Very polar small molecules in human cerebrospinal fluid from healthy adult volunteers (HILIC negative-ion LC-MS)

Cerebrospinal fluid from healthy adult control volunteers in a study of post-infectious ME/CFS was analysed by hydrophilic interaction chromatography with negative-ion mass spectrometry. This method captures very polar compounds such as sugars, sugar acids, small organic acids and polyols.

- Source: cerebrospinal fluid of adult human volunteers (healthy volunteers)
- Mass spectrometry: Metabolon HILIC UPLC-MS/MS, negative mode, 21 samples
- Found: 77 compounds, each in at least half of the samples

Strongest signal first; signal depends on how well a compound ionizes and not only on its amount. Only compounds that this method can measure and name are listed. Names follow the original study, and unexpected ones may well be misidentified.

metabolite	seen in
Lactic acid	21/21
Glucose	21/21
Threonic acid	21/21
Erythronic acid (tentative)	21/21
Glyceric acid	21/21
Arabonic acid or Xylonic acid	21/21
Ribonic acid	21/21
myo-Inositol	21/21
Fructose	21/21
N-Acetylserine	21/21
2-Hydroxyisovaleric acid	21/21
Mannitol or Sorbitol	21/21
Malonic acid	21/21
Pyruvic acid	21/21
Citramalic acid	21/21
alpha-Ketoglutaramate (tentative)	21/21
Succinic acid	21/21
Gulonic acid (tentative)	21/21
N-Acetylthreonine	21/21
2,3-Dihydroxybutyric acid	21/21
Arabitol or Xylitol	21/21
Ethylmalonic acid	21/21
3-Hydroxy-3-methylglutaric acid	21/21
Mannonic acid (tentative)	21/21
3-Hydroxyisobutyric acid	21/21
2-Hydroxybutyric acid or 2-Hydroxyisobutyric acid	21/21
N-Acetylneuraminic acid	21/21
N-Acetylaspartic acid	21/21
3-Methyl-2-oxobutanoic acid	21/21
Lyxonic acid	21/21
Mannose	21/21
Malic acid	21/21
Erythritol	21/21
Gluconic acid	21/21
Taurine	21/21
Galactonic acid	21/21
3-Hydroxybutyric acid	21/21
Arabinose	21/21
N-Acetylglycine	21/21
Isocitric acid	18/21
Quinic acid	19/21
2-Hydroxyglutaric acid	21/21
Pseudouridine	21/21
2-Oxoglutaric acid	21/21
4-Acetamidobutanoic acid	21/21
Glycerophosphoinositol (tentative)	21/21
Glucuronic acid	21/21
N-Acetyl-2-aminoadipic acid	21/21
Pantothenic acid	21/21
Methionine	21/21
2-Oxobutyric acid	21/21
2-Hydroxyadipic acid	21/21
Orotic acid	21/21
Inosine	21/21
Maleic acid	21/21
Ribitol	17/21
Orotidine	21/21
Phosphoethanolamine	21/21
Citraconic acid or Glutaconic acid	19/21
3,4-Dihydroxybutyric acid	21/21
Allantoin	21/21
N-Acetylglutamic acid	21/21
Pentonic acid (tentative)	19/21
2-Keto-3-deoxygluconic acid	18/21
Phosphocreatine	21/21
Methionine sulfoxide	21/21
2,3-Dihydroxyisovaleric acid	21/21
2-Isopropylmalic acid	17/21
3-Methylglutaconic acid	21/21
Dimethylmalonic acid	15/21
5-Acetylamino-6-amino-3-methyluracil	14/21
Saccharopine	20/21
4-Pyridoxic acid	21/21
Methyl glucopyranoside	13/21
Ribose	14/21
Ascorbic acid 3-sulfate (tentative)	13/21
PI 18:0/20:4	19/21

Lactic acid and glucose lead the list, as expected for cerebrospinal fluid. Threonic and erythronic acids follow; these sugar acids arise partly from the breakdown of ascorbate, which is concentrated in cerebrospinal fluid. myo-Inositol, a major brain osmolyte, is also prominent.